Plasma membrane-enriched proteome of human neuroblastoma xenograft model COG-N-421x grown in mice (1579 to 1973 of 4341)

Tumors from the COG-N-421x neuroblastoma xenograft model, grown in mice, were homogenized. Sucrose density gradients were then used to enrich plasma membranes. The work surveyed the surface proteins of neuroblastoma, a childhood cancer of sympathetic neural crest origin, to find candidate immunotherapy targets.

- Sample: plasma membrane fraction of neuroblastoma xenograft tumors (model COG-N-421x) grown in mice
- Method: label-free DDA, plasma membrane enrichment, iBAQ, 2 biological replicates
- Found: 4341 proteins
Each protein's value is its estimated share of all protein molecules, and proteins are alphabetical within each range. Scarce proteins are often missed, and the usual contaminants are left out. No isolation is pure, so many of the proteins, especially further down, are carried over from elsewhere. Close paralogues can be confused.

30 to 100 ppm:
AARS1 (Alanine--tRNA ligase, cytoplasmic); ABCB7 (Iron-sulfur clusters transporter ABCB7, mitochondrial); ABCD3 (ATP-binding cassette sub-family D member 3); ACADM (Medium-chain specific acyl-CoA dehydrogenase, mitochondrial); ACP2 (Lysosomal acid phosphatase); ACTN1 (Alpha-actinin-1); ACVR2B (Activin receptor type-2B); ADGRL3 (Adhesion G protein-coupled receptor L3); ADRM1 (Proteasomal ubiquitin receptor ADRM1); AGPAT1 (1-acyl-sn-glycerol-3-phosphate acyltransferase alpha); AK1 (Adenylate kinase isoenzyme 1); AKAP12 (A-kinase anchor protein 12); ALG2 (Alpha-1,3/1,6-mannosyltransferase ALG2); AMPD2 (AMP deaminase 2); ANK2 (Ankyrin-2); ANTXR2 (Anthrax toxin receptor 2); ANXA4 (Annexin A4); AP1AR (AP-1 complex-associated regulatory protein); AP1G1 (AP-1 complex subunit gamma-1).
AP1M1 (AP-1 complex subunit mu-1); AP2A1 (AP-2 complex subunit alpha-1); ARFRP1 (ADP-ribosylation factor-related protein 1); ARL3 (ADP-ribosylation factor-like protein 3); ARPC1A (Actin-related protein 2/3 complex subunit 1A); ARPC1B (Actin-related protein 2/3 complex subunit 1B); ARPC5 (Actin-related protein 2/3 complex subunit 5); ATP11C (Phospholipid-transporting ATPase IG); ATP2B3 (Plasma membrane calcium-transporting ATPase 3); ATP2B4 (Plasma membrane calcium-transporting ATPase 4); ATP6V0C (V-type proton ATPase 16 kDa proteolipid subunit c); B3GAT3 (Galactosylgalactosylxylosylprotein 3-beta-glucuronosyltransferase 3); BAG2 (BAG family molecular chaperone regulator 2); BBC3 (Bcl-2-binding component 3, isoforms 1/2); BCAP29 (B-cell receptor-associated protein 29); BCCIP (BRCA2 and CDKN1A-interacting protein); BCL2L13 (Bcl-2-like protein 13); BCS1L (Mitochondrial chaperone BCS1); BLVRB (Flavin reductase (NADPH)).
BRIX1 (Ribosome biogenesis protein BRX1 homolog); BTF3L4 (Transcription factor BTF3 homolog 4); BZW2 (eIF5-mimic protein 1); C12orf57 (Protein C10); CAMK2D (Calcium/calmodulin-dependent protein kinase type II subunit delta); CAPN5 (Calpain-5); CAPNS1 (Calpain small subunit 1); CCAR2 (Cell cycle and apoptosis regulator protein 2); CCDC51 (Mitochondrial potassium channel); CDC42SE2 (CDC42 small effector protein 2); CENPV (Centromere protein V); CGREF1 (Cell growth regulator with EF hand domain protein 1); CHCHD4 (Mitochondrial intermembrane space import and assembly protein 40); CLCC1 (Chloride channel CLIC-like protein 1); CLCN7 (H(+)/Cl(-) exchange transporter 7); CLINT1 (Clathrin interactor 1); CNPY4 (Protein canopy homolog 4); COLGALT1 (Procollagen galactosyltransferase 1); COMMD9 (COMM domain-containing protein 9).
COPS5 (COP9 signalosome complex subunit 5); CORO1A (Coronin-1A); CRABP1 (Cellular retinoic acid-binding protein 1); CRELD1 (Protein disulfide isomerase CRELD1); CRYZ (Quinone oxidoreductase); CSRP1 (Cysteine and glycine-rich protein 1); CTBP1 (C-terminal-binding protein 1); CTSB (Cathepsin B); CTSC (Dipeptidyl peptidase 1); CUL3 (Cullin-3); CYBB (NADPH oxidase 2); CZIB (CXXC motif containing zinc binding protein); DCLK1 (Serine/threonine-protein kinase DCLK1); DCTN3 (Dynactin subunit 3); DDX17 (Probable ATP-dependent RNA helicase DDX17); DNAJA3 (DnaJ homolog subfamily A member 3, mitochondrial); DR1 (Protein Dr1); DYNC1LI2 (Cytoplasmic dynein 1 light intermediate chain 2); DYSF (Dysferlin).
EBAG9 (Receptor-binding cancer antigen expressed on SiSo cells); ECH1 (Delta(3,5)-Delta(2,4)-dienoyl-CoA isomerase, mitochondrial); ECSIT (Evolutionarily conserved signaling intermediate in Toll pathway, mitochondrial); EDC4 (Enhancer of mRNA-decapping protein 4); EFNB2 (Ephrin-B2); EIF1AY (Eukaryotic translation initiation factor 1A, Y-chromosomal); EIF3A (Eukaryotic translation initiation factor 3 subunit A); EIF4EBP1 (Eukaryotic translation initiation factor 4E-binding protein 1); ELAVL4 (ELAV-like protein 4); ENAH (Protein enabled homolog); ENOPH1 (Enolase-phosphatase E1); EPB41L1 (Band 4.1-like protein 1); FAF1 (FAS-associated factor 1); FAM177A1 (Protein FAM177A1); FAM98B (Protein FAM98B); FIBP (Acidic fibroblast growth factor intracellular-binding protein); FYN (Tyrosine-protein kinase Fyn); GAA (Lysosomal alpha-glucosidase); GAR1 (H/ACA ribonucleoprotein complex subunit 1).
GARS1 (Glycine--tRNA ligase); GJC1 (Gap junction gamma-1 protein); GLUL (Glutamine synthetase); GNA14 (Guanine nucleotide-binding protein subunit alpha-14); GOLT1B (Vesicle transport protein GOT1B); GPR89B/GPR89A (Golgi pH regulator B); GPS1 (COP9 signalosome complex subunit 1); GPX7 (Glutathione peroxidase 7); GRHPR (Glyoxylate reductase/hydroxypyruvate reductase); GRPEL1 (GrpE protein homolog 1, mitochondrial); GSPT1 (Eukaryotic peptide chain release factor GTP-binding subunit ERF3A); HDAC2 (Histone deacetylase 2); HDHD5 (Haloacid dehalogenase-like hydrolase domain-containing 5); HINT2 (Adenosine 5'-monophosphoramidase HINT2); HLA-DRA/HLA-DQA2 (HLA class II histocompatibility antigen, DR alpha chain); HMOX1 (Heme oxygenase 1); HNRNPDL (Heterogeneous nuclear ribonucleoprotein D-like); HNRNPLL (Heterogeneous nuclear ribonucleoprotein L-like); HSBP1 (Heat shock factor-binding protein 1).
HSD17B4 (Peroxisomal multifunctional enzyme type 2); HTRA2 (Serine protease HTRA2, mitochondrial); IDH3A (Isocitrate dehydrogenase [NAD] subunit alpha, mitochondrial); IDH3B (Isocitrate dehydrogenase [NAD] subunit beta, mitochondrial); IFT25 (Intraflagellar transport protein 25 homolog); IGF1R (Insulin-like growth factor 1 receptor); IGF2BP3 (Insulin-like growth factor 2 mRNA-binding protein 3); IGF2R (Cation-independent mannose-6-phosphate receptor); IGSF8 (Immunoglobulin superfamily member 8); IMPDH2 (Inosine-5'-monophosphate dehydrogenase 2); INA (Alpha-internexin); IPO11 (Importin-11); IQGAP1 (Ras GTPase-activating-like protein IQGAP1); IRS2 (Insulin receptor substrate 2); ITM2C (Integral membrane protein 2C); KIF2A (Kinesin-like protein KIF2A); KPNA6/KPNA5 (Importin subunit alpha-7); LANCL1 (Glutathione S-transferase LANCL1); LAP3 (Cytosol aminopeptidase).
LEMD2 (LEM domain-containing protein 2); LIX1L (LIX1-like protein); LLPH (Protein LLP homolog); LONP1 (Lon protease homolog, mitochondrial); LRPAP1 (Alpha-2-macroglobulin receptor-associated protein); MAB21L2 (Protein mab-21-like 2); MAIP1 (m-AAA protease-interacting protein 1, mitochondrial); MAPK1 (Mitogen-activated protein kinase 1); MCAM (Cell surface glycoprotein MUC18); MCM5 (DNA replication licensing factor MCM5); ME2 (NAD-dependent malic enzyme, mitochondrial); MFHAS1 (Malignant fibrous histiocytoma-amplified sequence 1); MMP15 (Matrix metalloproteinase-15); MRI1 (Methylthioribose-1-phosphate isomerase); MRPL1 (Large ribosomal subunit protein uL1m); MRPL23 (Large ribosomal subunit protein uL23m); MRPL53 (Large ribosomal subunit protein mL53); MRPS11 (Small ribosomal subunit protein uS11m); MT-ND4 (NADH-ubiquinone oxidoreductase chain 4).
MT1M/MT1X/MT1E/… (Metallothionein-1M); MTX3 (Metaxin-3); NACA (Nascent polypeptide-associated complex subunit alpha, muscle-specific form); NANS (N-acetylneuraminate-9-phosphate synthase); NAXE (NAD(P)H-hydrate epimerase); NCEH1 (Neutral cholesterol ester hydrolase 1); NDRG4 (Protein NDRG4); NDUFB7 (NADH dehydrogenase [ubiquinone] 1 beta subcomplex subunit 7); NELFCD (Negative elongation factor C/D); NEMP1 (Nuclear envelope integral membrane protein 1); NHP2 (H/ACA ribonucleoprotein complex subunit 2); NPC1 (NPC intracellular cholesterol transporter 1); NUDT1 (Oxidized purine nucleoside triphosphate hydrolase); NUP35 (Nucleoporin NUP35); NUP88 (Nuclear pore complex protein Nup88); OAT (Ornithine aminotransferase, mitochondrial); P2RY12 (P2Y purinoceptor 12); PARVA (Alpha-parvin); PDCD4 (Programmed cell death protein 4).
PFKL (ATP-dependent 6-phosphofructokinase, liver type); PGAP1 (GPI inositol-deacylase); PGLS (6-phosphogluconolactonase); PHPT1 (14 kDa phosphohistidine phosphatase); PLIN3 (Perilipin-3); PPIF (Peptidyl-prolyl cis-trans isomerase F, mitochondrial); PPIL1 (Peptidyl-prolyl cis-trans isomerase-like 1); PPP1CC (Serine/threonine-protein phosphatase PP1-gamma catalytic subunit); PPP4C (Serine/threonine-protein phosphatase 4 catalytic subunit); PREP (Prolyl endopeptidase); PRKAG1 (5'-AMP-activated protein kinase subunit gamma-1); PRPF8 (Pre-mRNA-processing-splicing factor 8); PSIP1 (PC4 and SFRS1-interacting protein); PSMD6 (26S proteasome non-ATPase regulatory subunit 6); PTPRC (Receptor-type tyrosine-protein phosphatase C); QSOX2 (Sulfhydryl oxidase 2); RAB11A (Ras-related protein Rab-11A); RAB39A (Ras-related protein Rab-39A); RAB3B (Ras-related protein Rab-3B).
RAE1 (mRNA export factor RAE1); RBBP7 (Histone-binding protein RBBP7); RDH11 (Retinol dehydrogenase 11); REEP2 (Receptor expression-enhancing protein 2); RELL1 (RELT-like protein 1); RFC4 (Replication factor C subunit 4); RGS19 (Regulator of G-protein signaling 19); RNF170 (E3 ubiquitin-protein ligase RNF170); RNPS1 (RNA-binding protein with serine-rich domain 1); RSU1 (Ras suppressor protein 1); SAE1 (SUMO-activating enzyme subunit 1); SCAMP5 (Secretory carrier-associated membrane protein 5); SCD (Stearoyl-CoA desaturase); SDF2L1 (Stromal cell-derived factor 2-like protein 1); SDF4 (45 kDa calcium-binding protein); SEC23A (Protein transport protein Sec23A); SEL1L (Protein sel-1 homolog 1); SF3B3 (Splicing factor 3B subunit 3); SF3B4 (Splicing factor 3B subunit 4).
SGPL1 (Sphingosine-1-phosphate lyase 1); SH3BGRL3 (SH3 domain-binding glutamic acid-rich-like protein 3); SKIC8 (Superkiller complex protein 8); SLC12A2 (Solute carrier family 12 member 2); SLC19A1 (Reduced folate transporter); SLC25A12 (Electrogenic aspartate/glutamate antiporter SLC25A12, mitochondrial); SLC27A3 (Long-chain fatty acid transport protein 3); SLC30A7 (Zinc transporter 7); SLC30A9 (Proton-coupled zinc antiporter SLC30A9, mitochondrial); SLC35F2 (Solute carrier family 35 member F2); SLC37A4 (Glucose-6-phosphate exchanger SLC37A4); SLC38A1 (Sodium-coupled neutral amino acid symporter 1); SLC39A7 (Zinc transporter SLC39A7); SLC39A9 (Zinc transporter ZIP9); SLC4A8 (Electroneutral sodium bicarbonate exchanger 1); SLC5A3 (Sodium/myo-inositol cotransporter); SLC7A6 (Y+L amino acid transporter 2); SMARCA5 (SWI/SNF-related matrix-associated actin-dependent regulator of chromatin subfamily A member 5); SMARCC2 (SWI/SNF complex subunit SMARCC2).
SMC3 (Structural maintenance of chromosomes protein 3); SNRPG/SNRPGP15 (Small nuclear ribonucleoprotein G); SQLE (Squalene monooxygenase); SRP54 (Signal recognition particle subunit SRP54); SRP72 (Signal recognition particle subunit SRP72); SRSF10 (Serine/arginine-rich splicing factor 10); SRSF5 (Serine/arginine-rich splicing factor 5); SRSF9 (Serine/arginine-rich splicing factor 9); SSRP1 (FACT complex subunit SSRP1); STARD3 (StAR-related lipid transfer protein 3); STRA6 (Receptor for retinol uptake STRA6); STUB1 (E3 ubiquitin-protein ligase CHIP); SUB1 (Activated RNA polymerase II transcriptional coactivator p15); SUCLG1 (Succinate--CoA ligase [ADP/GDP-forming] subunit alpha, mitochondrial); TAX1BP3 (Tax1-binding protein 3); TGFBR1 (TGF-beta receptor type-1); TIMM44 (Mitochondrial import inner membrane translocase subunit TIM44); TMED1 (Transmembrane emp24 domain-containing protein 1); TMEM9B (Transmembrane protein 9B).
TMT1A (Thiol S-methyltransferase TMT1A); TNFRSF10B (Tumor necrosis factor receptor superfamily member 10B); TNS3 (Tensin-3); TOP1 (DNA topoisomerase 1); TOP2A (DNA topoisomerase 2-alpha); TOR1AIP2 (Torsin-1A-interacting protein 2); TSPAN15 (Tetraspanin-15); TSPAN9 (Tetraspanin-9); UBE2E3 (Ubiquitin-conjugating enzyme E2 E3); UBE2O ((E3-independent) E2 ubiquitin-conjugating enzyme); UBL4A (Ubiquitin-like protein 4A); UBQLN2 (Ubiquilin-2); UBTF (Nucleolar transcription factor 1); UBXN1 (UBX domain-containing protein 1); UBXN7 (UBX domain-containing protein 7); UFL1 (E3 UFM1-protein ligase 1); USP7 (Ubiquitin carboxyl-terminal hydrolase 7); VAT1L (Synaptic vesicle membrane protein VAT-1 homolog-like); VKORC1L1 (Vitamin K epoxide reductase complex subunit 1-like protein 1).
VPS26A (Vacuolar protein sorting-associated protein 26A); VPS26B (Vacuolar protein sorting-associated protein 26B); WDR77 (Methylosome protein WDR77); YIPF3 (Protein YIPF3); YIPF6 (Protein YIPF6); ZC3H4 (Zinc finger CCCH domain-containing protein 4); ZNF428 (Zinc finger protein 428); ZNF512 (Zinc finger protein 512).

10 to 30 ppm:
ACBD3 (Golgi resident protein GCP60); ADGRG1 (Adhesion G-protein coupled receptor G1); ALDH18A1 (Delta-1-pyrroline-5-carboxylate synthase); ALDH1B1 (Aldehyde dehydrogenase X, mitochondrial); ALG11 (GDP-Man:Man(3)GlcNAc(2)-PP-Dol alpha-1,2-mannosyltransferase); AP3M1 (AP-3 complex subunit mu-1); ARHGEF7 (Rho guanine nucleotide exchange factor 7); ATP7A (Copper-transporting ATPase 1); ATXN10 (Ataxin-10); CACNG4 (Voltage-dependent calcium channel gamma-4 subunit); CERK (Ceramide kinase); CFAP20 (Cilia- and flagella-associated protein 20); CHMP2A (Charged multivesicular body protein 2a); CHMP4A (Charged multivesicular body protein 4a); CLN3 (Battenin); CLPTM1L (Lipid scramblase CLPTM1L); CNOT9 (CCR4-NOT transcription complex subunit 9); CRKL (Crk-like protein); CSNK1G2 (Casein kinase I isoform gamma-2); CSNK2A2 (Casein kinase II subunit alpha').
CTBP2 (C-terminal-binding protein 2); CTSA (Lysosomal protective protein); DERA (Deoxyribose-phosphate aldolase); DNM2 (Dynamin-2); DNMT1 (DNA (cytosine-5)-methyltransferase 1); DPP3 (Dipeptidyl peptidase 3); DRAM2 (DNA damage-regulated autophagy modulator protein 2); EEF1E1 (Eukaryotic translation elongation factor 1 epsilon-1); EIF2B2 (Translation initiation factor eIF2B subunit beta); EIF4EBP2 (Eukaryotic translation initiation factor 4E-binding protein 2); EIF5B (Eukaryotic translation initiation factor 5B); EMC4 (ER membrane protein complex subunit 4); ENSA (Alpha-endosulfine); ETF1 (Eukaryotic peptide chain release factor subunit 1); FABP5 (Fatty acid-binding protein 5); G3BP1 (Ras GTPase-activating protein-binding protein 1); GHDC (GH3 domain-containing protein); GOT1 (Aspartate aminotransferase, cytoplasmic); GPN3 (GPN-loop GTPase 3); GPX1 (Glutathione peroxidase 1).
GRIA2 (Glutamate receptor 2); HSD17B7 (3-keto-steroid reductase/17-beta-hydroxysteroid dehydrogenase 7); HTATIP2 (Protein HTATIP2); HUWE1 (E3 ubiquitin-protein ligase HUWE1); IDI1 (Isopentenyl-diphosphate Delta-isomerase 1); IRGQ (Immunity-related GTPase family Q protein); ISYNA1 (Inositol-3-phosphate synthase 1); KDM1A (Lysine-specific histone demethylase 1A); KIF5C (Kinesin heavy chain isoform 5C); KPNA1 (Importin subunit alpha-5); LASP1 (LIM and SH3 domain protein 1); LRATD2 (Protein LRATD2); MACROH2A2 (Core histone macro-H2A.2); MBOAT7 (Membrane-bound acylglycerophosphatidylinositol O-acyltransferase MBOAT7); MCU (Calcium uniporter protein, mitochondrial); MICU2 (Calcium uptake protein 2, mitochondrial); MOSPD2 (Motile sperm domain-containing protein 2); MRPS14 (Small ribosomal subunit protein uS14m); MSH6 (DNA mismatch repair protein Msh6); MTAP (S-methyl-5'-thioadenosine phosphorylase).
NHERF2 (Na(+)/H(+) exchange regulatory cofactor NHE-RF2); NMT1 (Glycylpeptide N-tetradecanoyltransferase 1); NT5DC2 (5'-nucleotidase domain-containing protein 2); NUBP2 (Cytosolic Fe-S cluster assembly factor NUBP2); NUP155 (Nuclear pore complex protein Nup155); NUP85 (Nuclear pore complex protein Nup85); PDCD5 (Programmed cell death protein 5); PEX11B (Peroxisomal membrane protein 11B); PFAS (Phosphoribosylformylglycinamidine synthase); PFDN1 (Prefoldin subunit 1); PIK3IP1 (Phosphoinositide-3-kinase-interacting protein 1); PLCG1 (1-phosphatidylinositol 4,5-bisphosphate phosphodiesterase gamma-1); PNKD (Probable thioesterase PNKD); PNO1 (RNA-binding protein PNO1); PNP (Purine nucleoside phosphorylase); POLR1D (DNA-directed RNA polymerases I and III subunit RPAC2); POLR2L (DNA-directed RNA polymerases I, II, and III subunit RPABC5); PTPN11 (Tyrosine-protein phosphatase non-receptor type 11); PTPRA (Receptor-type tyrosine-protein phosphatase alpha); RAB3GAP1 (Rab3 GTPase-activating protein catalytic subunit).
RALY (RNA-binding protein Raly); RCN1 (Reticulocalbin-1); RHOT1 (Mitochondrial Rho GTPase 1); RNASEH2C (Ribonuclease H2 subunit C); RPRD1A (Regulation of nuclear pre-mRNA domain-containing protein 1A); RRP1B (Ribosomal RNA processing protein 1 homolog B); SART3 (Spliceosome associated factor 3, U4/U6 recycling protein); SCG5 (Neuroendocrine protein 7B2); SEC24C (Protein transport protein Sec24C); SH3KBP1 (SH3 domain-containing kinase-binding protein 1); SLC19A2 (Thiamine transporter 1); SLC29A3 (Equilibrative nucleoside transporter 3); SLC35E1 (Solute carrier family 35 member E1); SLC38A9 (Neutral amino acid transporter 9); SMC2 (Structural maintenance of chromosomes protein 2); SNRNP40 (U5 small nuclear ribonucleoprotein 40 kDa protein); SNRPF (Small nuclear ribonucleoprotein F); SNX2 (Sorting nexin-2); SRM (Spermidine synthase); SRP68 (Signal recognition particle subunit SRP68).
STAU1 (Double-stranded RNA-binding protein Staufen homolog 1); STK24 (Serine/threonine-protein kinase 24); STX5 (Syntaxin-5); SUCLA2 (Succinate--CoA ligase [ADP-forming] subunit beta, mitochondrial); SUGT1 (Protein SGT1 homolog); TFG (Protein TFG); TIMM21 (Mitochondrial import inner membrane translocase subunit Tim21); TMEM115 (Transmembrane protein 115); TMEM126A (Transmembrane protein 126A); TMEM70 (Transmembrane protein 70, mitochondrial); TPP2 (Tripeptidyl-peptidase 2); TRAPPC3 (Trafficking protein particle complex subunit 3); TTYH3 (Protein tweety homolog 3); TUBA4A (Tubulin alpha-4A chain); TUBB2A (Tubulin beta-2A chain); TXNRD1 (Thioredoxin reductase 1, cytoplasmic); UBAC2 (Ubiquitin-associated domain-containing protein 2); UBE2C (Ubiquitin-conjugating enzyme E2 C); UBE2R2 (Ubiquitin-conjugating enzyme E2 R2); XPNPEP1 (Xaa-Pro aminopeptidase 1).
ZW10 (Centromere/kinetochore protein zw10 homolog).